yaeT, Outer membrane protein assembly factor BamA in Rhizobium favelukesii

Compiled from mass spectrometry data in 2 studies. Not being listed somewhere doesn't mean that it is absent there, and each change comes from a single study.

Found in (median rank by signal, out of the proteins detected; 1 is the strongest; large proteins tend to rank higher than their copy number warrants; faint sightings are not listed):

- cultured cells: #44 of 3300 (1 study)

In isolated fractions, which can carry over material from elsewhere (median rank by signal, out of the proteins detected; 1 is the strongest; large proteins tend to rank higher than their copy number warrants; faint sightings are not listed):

- cultured cells, membranes: #120 of 2800 (1 study)
- cultured cells, culture medium: #80 of 1000 (1 study)